== Felis catus Endophilin-B1 (SH3GLB1) [A0ABI7YU88] ==

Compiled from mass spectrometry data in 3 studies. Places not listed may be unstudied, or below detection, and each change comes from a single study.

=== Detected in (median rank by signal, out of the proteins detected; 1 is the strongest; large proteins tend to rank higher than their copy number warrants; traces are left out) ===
oocytes; no. 910 of 3200 (1 study)
brain; no. 780 of 1300 (1 study)
renal medulla; no. 1200 of 2400 (1 study)
renal cortex; no. 1700 of 2600 (1 study)